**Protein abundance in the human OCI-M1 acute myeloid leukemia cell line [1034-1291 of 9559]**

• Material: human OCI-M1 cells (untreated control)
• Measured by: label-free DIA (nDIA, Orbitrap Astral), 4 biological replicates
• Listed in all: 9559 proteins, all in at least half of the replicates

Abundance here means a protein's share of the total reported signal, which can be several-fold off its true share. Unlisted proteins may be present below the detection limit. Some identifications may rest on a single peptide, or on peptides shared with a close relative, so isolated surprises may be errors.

• GFPT2 Glutamine--fructose-6-phosphate aminotransferase [isomerizing] 2 [0.018%]
• TNPO2 Transportin-2 [0.018%]
• H1-0 Histone H1.0 [0.018%]
• SRRT Serrate RNA effector molecule homolog [0.018%]
• C11orf97 Uncharacterized protein C11orf97 [0.018%, seen in 3 of 4]
• FKBP2 Peptidyl-prolyl cis-trans isomerase FKBP2 [0.018%]
• CLIC4 Chloride intracellular channel protein 4 [0.018%]
• ZYX Zyxin [0.018%]
• PCK2 Phosphoenolpyruvate carboxykinase [GTP], mitochondrial [0.018%]
• ALDH9A1 4-trimethylaminobutyraldehyde dehydrogenase [0.018%]
• LOC102724159 Utp12 domain-containing protein [0.018%]
• NAA15 N-alpha-acetyltransferase 15, NatA auxiliary subunit [0.018%]
• JPT1 Jupiter microtubule associated homolog 1 [0.018%]
• DDX19A ATP-dependent RNA helicase DDX19A [0.018%]
• EBNA1BP2 Probable rRNA-processing protein EBP2 [0.018%]
• NUP107 Nuclear pore complex protein Nup107 [0.018%]
• MTPN Myotrophin [0.018%]
• LSM2 U6 snRNA-associated Sm-like protein LSm2 [0.018%]
• SUCLG1 Succinate--CoA ligase [ADP/GDP-forming] subunit alpha, mitochondrial [0.018%]
• IGF2BP3 Insulin-like growth factor 2 mRNA-binding protein 3 [0.018%]
• PSMB7 Proteasome subunit beta type-7 [0.018%]
• CMBL Carboxymethylenebutenolidase homolog [0.018%]
• GAR1 H/ACA ribonucleoprotein complex subunit 1 [0.018%]
• DDX27 Probable ATP-dependent RNA helicase DDX27 [0.018%]
• DCPS m7GpppX diphosphatase [0.018%]
• SRP54 Signal recognition particle subunit SRP54 [0.018%]
• EMG1 Ribosomal RNA small subunit methyltransferase NEP1 [0.017%]
• PLS3 Plastin-3 [0.017%]
• NDUFA4 Cytochrome c oxidase subunit NDUFA4 [0.017%]
• UBQLN2 Ubiquilin-2 [0.017%]
• SNX1 Sorting nexin-1 [0.017%]
• HPCAL1 Hippocalcin-like protein 1 [0.017%]
• CPSF6 Cleavage and polyadenylation specificity factor subunit 6 [0.017%]
• GFUS GDP-L-fucose synthase [0.017%]
• HDGFL2 Hepatoma-derived growth factor-related protein 2 [0.017%]
• CKAP5 Cytoskeleton-associated protein 5 [0.017%]
• RECQL ATP-dependent DNA helicase Q1 [0.017%]
• AGPS Alkyldihydroxyacetonephosphate synthase, peroxisomal [0.017%]
• PSPC1 Paraspeckle component 1 [0.017%]
• CARHSP1 Calcium-regulated heat-stable protein 1 [0.017%]
• PDHB Pyruvate dehydrogenase E1 component subunit beta, mitochondrial [0.017%]
• SKP1 S-phase kinase-associated protein 1 [0.017%]
• CARS1 Cysteine--tRNA ligase, cytoplasmic [0.017%]
• PFDN5 Prefoldin subunit 5 [0.017%]
• NOLC1 Nucleolar and coiled-body phosphoprotein 1 [0.017%]
• ATP1B3 Sodium/potassium-transporting ATPase subunit beta-3 [0.017%]
• PRPF40A Pre-mRNA-processing factor 40 homolog A [0.017%]
• HACD3 Very-long-chain (3R)-3-hydroxyacyl-CoA dehydratase 3 [0.017%]
• RPL37A Large ribosomal subunit protein eL43 [0.017%]
• ITPA Inosine triphosphate pyrophosphatase [0.017%]
• DAP3 Small ribosomal subunit protein mS29 [0.017%]
• TOMM22 Mitochondrial import receptor subunit TOM22 homolog [0.017%]
• ZC3HAV1 Zinc finger CCCH-type antiviral protein 1 [0.017%]
• SMARCC1 SWI/SNF complex subunit SMARCC1 [0.017%]
• QDPR Dihydropteridine reductase [0.017%]
• SF3A1 Splicing factor 3A subunit 1 [0.017%]
• RPS27L Ribosomal protein eS27-like [0.017%]
• PPIH Peptidyl-prolyl cis-trans isomerase H [0.017%]
• DCTN2 Dynactin subunit 2 [0.017%]
• PES1 Pescadillo homolog [0.017%]
• UQCR10 Cytochrome b-c1 complex subunit 9 [0.017%]
• CA1 Carbonic anhydrase 1 [0.017%]
• FTSJ3 pre-rRNA 2'-O-ribose RNA methyltransferase FTSJ3 [0.017%]
• HCFC1 Host cell factor 1 [0.017%]
• PLOD3 Multifunctional procollagen lysine hydroxylase and glycosyltransferase LH3 [0.017%]
• HDAC2 Histone deacetylase 2 [0.017%]
• NDUFS2 NADH dehydrogenase [ubiquinone] iron-sulfur protein 2, mitochondrial [0.017%]
• DNAJB1 DnaJ homolog subfamily B member 1 [0.017%]
• ACO1 Cytoplasmic aconitate hydratase [0.017%]
• DIS3 Exosome complex exonuclease RRP44 [0.017%]
• SRP68 Signal recognition particle subunit SRP68 [0.017%]
• SPCS2 Signal peptidase complex subunit 2 [0.017%]
• LAMTOR5 Ragulator complex protein LAMTOR5 [0.017%]
• YWHAH 14-3-3 protein eta [0.017%]
• PDCD6 Programmed cell death protein 6 [0.017%]
• EIF4G2 Eukaryotic translation initiation factor 4 gamma 2 [0.017%]
• DHCR24 Delta(24)-sterol reductase [0.017%]
• COTL1 Coactosin-like protein [0.017%]
• UPF1 Regulator of nonsense transcripts 1 [0.017%]
• PMPCA Mitochondrial-processing peptidase subunit alpha [0.017%]
• LMNB2 Lamin-B2 [0.017%]
• ARF6 ADP-ribosylation factor 6 [0.017%]
• SRP72 Signal recognition particle subunit SRP72 [0.017%]
• PLEC Plectin [0.017%]
• MRPS34 Small ribosomal subunit protein mS34 [0.017%]
• UQCRB Cytochrome b-c1 complex subunit 7 [0.017%]
• PTPA Serine/threonine-protein phosphatase 2A activator [0.016%]
• ASAH1 Acid ceramidase [0.016%]
• GRWD1 Glutamate-rich WD repeat-containing protein 1 [0.016%]
• NDUFS1 NADH-ubiquinone oxidoreductase 75 kDa subunit, mitochondrial [0.016%]
• TPP2 Tripeptidyl-peptidase 2 [0.016%]
• SEC24C Protein transport protein Sec24C [0.016%]
• NUP62 Nuclear pore glycoprotein p62 [0.016%]
• RNPEP Aminopeptidase B [0.016%]
• ARHGEF2 Rho guanine nucleotide exchange factor 2 [0.016%]
• MRPS23 Small ribosomal subunit protein mS23 [0.016%]
• CYFIP2 Cytoplasmic FMR1-interacting protein 2 [0.016%]
• CLTA Clathrin light chain A [0.016%]
• ITGB1 Integrin beta-1 [0.016%]
• EIF2AK2 Interferon-induced, double-stranded RNA-activated protein kinase [0.016%]
• SNX3 Sorting nexin-3 [0.016%]
• GTPBP4 GTP-binding protein 4 [0.016%]
• RCL1 RNA 3'-terminal phosphate cyclase-like protein [0.016%]
• PAK2 Serine/threonine-protein kinase PAK 2 [0.016%]
• RSU1 Ras suppressor protein 1 [0.016%]
• SLC7A5 Large neutral amino acids transporter small subunit 1 [0.016%]
• TOR1AIP1 Torsin-1A-interacting protein 1 [0.016%]
• DDX47 Probable ATP-dependent RNA helicase DDX47 [0.016%]
• MTHFD1L Monofunctional C1-tetrahydrofolate synthase, mitochondrial [0.016%]
• VPS4B Vacuolar protein sorting-associated protein 4B [0.016%]
• ACAA2 3-ketoacyl-CoA thiolase, mitochondrial [0.016%]
• KRT6A Keratin, type II cytoskeletal 6A [0.016%]
• ACTL6A Actin-like protein 6A [0.016%]
• RAVER1 Ribonucleoprotein PTB-binding 1 [0.016%]
• SEPHS1 Selenide, water dikinase 1 [0.016%]
• DPM1 Dolichol-phosphate mannosyltransferase subunit 1 [0.016%]
• PSMG2 Proteasome assembly chaperone 2 [0.016%]
• CARM1 Histone-arginine methyltransferase CARM1 [0.016%]
• CPT1A Carnitine O-palmitoyltransferase 1, liver isoform [0.016%]
• USP7 Ubiquitin carboxyl-terminal hydrolase 7 [0.016%]
• HNRNPUL1 Heterogeneous nuclear ribonucleoprotein U-like protein 1 [0.016%]
• PSMB5 Proteasome subunit beta type-5 [0.016%]
• STAT3 Signal transducer and activator of transcription 3 [0.016%]
• PFN3 Profilin-3 [0.016%]
• RHOC Rho-related GTP-binding protein RhoC [0.016%]
• CCAR2 Cell cycle and apoptosis regulator protein 2 [0.016%]
• TPR Nucleoprotein TPR [0.016%]
• HM13 Signal peptide peptidase [0.016%]
• DTYMK Thymidylate kinase [0.016%]
• SAE1 SUMO-activating enzyme subunit 1 [0.016%]
• COPS4 COP9 signalosome complex subunit 4 [0.016%]
• BPNT1 3'(2'),5'-bisphosphate nucleotidase 1 [0.016%]
• LSM12 Protein LSM12 [0.016%]
• MPST 3-mercaptopyruvate sulfurtransferase [0.016%]
• PGRMC1 Membrane-associated progesterone receptor component 1 [0.016%]
• FHL1 Four and a half LIM domains protein 1 [0.016%]
• UGGT1 UDP-glucose:glycoprotein glucosyltransferase 1 [0.016%]
• BAG6 Large proline-rich protein BAG6 [0.016%]
• CSRP1 Cysteine and glycine-rich protein 1 [0.016%]
• TMEM43 Transmembrane protein 43 [0.016%]
• PPM1G Protein phosphatase 1G [0.016%]
• DAZAP1 DAZ-associated protein 1 [0.016%]
• DNAJC7 DnaJ homolog subfamily C member 7 [0.016%]
• RHAG Ammonium transporter Rh type A [0.016%]
• CPSF3 Cleavage and polyadenylation specificity factor subunit 3 [0.016%]
• CRYZ Quinone oxidoreductase [0.016%]
• SNRPF Small nuclear ribonucleoprotein F [0.016%]
• HSD17B4 Peroxisomal multifunctional enzyme type 2 [0.016%]
• TPM1 Tropomyosin alpha-1 chain [0.016%]
• UBA6 Ubiquitin-like modifier-activating enzyme 6 [0.015%]
• GRPEL1 GrpE protein homolog 1, mitochondrial [0.015%]
• SNRPGP15 Putative small nuclear ribonucleoprotein G-like protein 15 [0.015%]
• PRAG1 Inactive tyrosine-protein kinase PRAG1 [0.015%]
• COPG2 Coatomer subunit gamma-2 [0.015%]
• QKI KH domain-containing RNA-binding protein QKI [0.015%]
• SEC13 Protein SEC13 homolog [0.015%]
• SEC11A Signal peptidase complex catalytic subunit SEC11A [0.015%]
• DEK Protein DEK [0.015%]
• CDV3 Protein CDV3 homolog [0.015%]
• SMU1 WD40 repeat-containing protein SMU1 [0.015%]
• MTDH Protein LYRIC [0.015%]
• GPD2 Glycerol-3-phosphate dehydrogenase, mitochondrial [0.015%]
• XPOT Exportin-T [0.015%]
• PDXK Pyridoxal kinase [0.015%]
• DKC1 H/ACA ribonucleoprotein complex subunit DKC1 [0.015%]
• VBP1 Prefoldin subunit 3 [0.015%]
• MPP1 55 kDa erythrocyte membrane protein [0.015%]
• SCD Stearoyl-CoA desaturase [0.015%]
• RTN3 Reticulon-3 [0.015%]
• SYPL1 Synaptophysin-like protein 1 [0.015%]
• RRP1 Ribosomal RNA processing protein 1 homolog A [0.015%]
• PFDN1 Prefoldin subunit 1 [0.015%]
• SBDS Ribosome maturation protein SBDS [0.015%]
• MTHFD2 Bifunctional methylenetetrahydrofolate dehydrogenase/cyclohydrolase, mitochondrial [0.015%]
• SGSM1 Small G protein signaling modulator 1 [0.015%]
• GNPDA1 Glucosamine-6-phosphate deaminase 1 [0.015%]
• AP2S1 AP-2 complex subunit sigma [0.015%]
• ATP6V1B1 V-type proton ATPase subunit B, kidney isoform [0.015%]
• NAPG Gamma-soluble NSF attachment protein [0.015%]
• NSUN2 RNA cytosine C(5)-methyltransferase NSUN2 [0.015%]
• MLEC Malectin [0.015%]
• UAP1 UDP-N-acetylhexosamine pyrophosphorylase [0.015%]
• POLR1C DNA-directed RNA polymerases I and III subunit RPAC1 [0.015%]
• UBR4 E3 ubiquitin-protein ligase UBR4 [0.015%]
• MTCH2 Mitochondrial carrier homolog 2 [0.015%]
• PNN Pinin [0.015%]
• BCAP31 B-cell receptor-associated protein 31 [0.015%]
• PCNP PEST proteolytic signal-containing nuclear protein [0.015%]
• DNAJA2 DnaJ homolog subfamily A member 2 [0.015%]
• PPP5C Serine/threonine-protein phosphatase 5 [0.015%]
• CSK Tyrosine-protein kinase CSK [0.015%]
• SRP9 Signal recognition particle 9 kDa protein [0.015%]
• TSPAN13 Tetraspanin-13 [0.015%]
• PSMD9 26S proteasome non-ATPase regulatory subunit 9 [0.015%]
• LETM1 Mitochondrial proton/calcium exchanger protein [0.015%]
• SMC2 Structural maintenance of chromosomes protein 2 [0.015%]
• ATP5PF ATP synthase peripheral stalk subunit F6, mitochondrial [0.015%]
• ECHDC1 Ethylmalonyl-CoA decarboxylase [0.015%]
• DRAP1 Dr1-associated corepressor [0.015%]
• TYMS Thymidylate synthase [0.015%]
• STAT5A Signal transducer and activator of transcription 5A [0.015%]
• GRB2 Growth factor receptor-bound protein 2 [0.015%]
• CSTF2 Cleavage stimulation factor subunit 2 [0.015%]
• GALNT2 Polypeptide N-acetylgalactosaminyltransferase 2 [0.015%]
• DPYSL3 Dihydropyrimidinase-related protein 3 [0.015%]
• PTRHD1 Putative peptidyl-tRNA hydrolase PTRHD1 [0.015%]
• TTLL12 Tubulin--tyrosine ligase-like protein 12 [0.015%]
• RRS1 Ribosome biogenesis regulatory protein homolog [0.015%]
• AIP AH receptor-interacting protein [0.015%]
• WDR12 Ribosome biogenesis protein WDR12 [0.015%]
• NDUFS8 NADH dehydrogenase [ubiquinone] iron-sulfur protein 8, mitochondrial [0.015%]
• UFL1 E3 UFM1-protein ligase 1 [0.015%]
• ECI2 Enoyl-CoA delta isomerase 2 [0.015%]
• DYNC1LI1 Cytoplasmic dynein 1 light intermediate chain 1 [0.015%]
• THOC2 THO complex subunit 2 [0.015%]
• COX6C Cytochrome c oxidase subunit 6C [0.015%]
• AP2M1 AP-2 complex subunit mu [0.015%]
• DYNLRB1 Dynein light chain roadblock-type 1 [0.015%]
• PI4KA Phosphatidylinositol 4-kinase alpha [0.015%]
• CD2AP CD2-associated protein [0.015%]
• NAXE NAD(P)H-hydrate epimerase [0.015%]
• AP1G1 AP-1 complex subunit gamma-1 [0.015%]
• PRTN3 Myeloblastin [0.014%]
• LSM6 U6 snRNA-associated Sm-like protein LSm6 [0.014%]
• HBS1L HBS1-like protein [0.014%]
• TRMT10C tRNA methyltransferase 10 homolog C [0.014%]
• NHP2 H/ACA ribonucleoprotein complex subunit 2 [0.014%]
• PEA15 Astrocytic phosphoprotein PEA-15 [0.014%]
• PPP1CC Serine/threonine-protein phosphatase PP1-gamma catalytic subunit [0.014%]
• SLC35B2 Adenosine 3'-phospho 5'-phosphosulfate transporter 1 [0.014%]
• CD47 Leukocyte surface antigen CD47 [0.014%]
• PAPSS1 Bifunctional 3'-phosphoadenosine 5'-phosphosulfate synthase 1 [0.014%]
• NAGK N-acetyl-D-glucosamine kinase [0.014%]
• UQCRFS1 Cytochrome b-c1 complex subunit Rieske, mitochondrial [0.014%]
• FIP1L1 Pre-mRNA 3'-end-processing factor FIP1 [0.014%]
• MIX23 Protein MIX23 [0.014%]
• S100A13 Protein S100-A13 [0.014%]
• TAPBP Tapasin [0.014%]
• NCSTN Nicastrin [0.014%]
• REEP5 Receptor expression-enhancing protein 5 [0.014%]
• KIF5B Kinesin-1 heavy chain [0.014%]
• KIF5C Kinesin heavy chain isoform 5C [0.014%]
• DNAJB11 DnaJ homolog subfamily B member 11 [0.014%]
• DNAJA3 DnaJ homolog subfamily A member 3, mitochondrial [0.014%]
• PRKAR1A cAMP-dependent protein kinase type I-alpha regulatory subunit [0.014%]
• H3-7 Histone H3-7 [0.014%]
• SACM1L Phosphatidylinositol-3-phosphatase SAC1 [0.014%]
• TOMM34 Mitochondrial import receptor subunit TOM34 [0.014%]
• RNPS1 RNA-binding protein with serine-rich domain 1 [0.014%]
• NDUFB10 NADH dehydrogenase [ubiquinone] 1 beta subcomplex subunit 10 [0.014%]
• DDX42 ATP-dependent RNA helicase DDX42 [0.014%]
• NUP205 Nuclear pore complex protein Nup205 [0.014%]
• GNAI3 Guanine nucleotide-binding protein G(i) subunit alpha-3 [0.014%]
• ELAC2 Zinc phosphodiesterase ELAC protein 2 [0.014%]
• PRPF4 U4/U6 small nuclear ribonucleoprotein Prp4 [0.014%]
• LTA4H Leukotriene A-4 hydrolase [0.014%]
• CUL4A Cullin-4A [0.014%]
• PDCD10 Programmed cell death protein 10 [0.014%]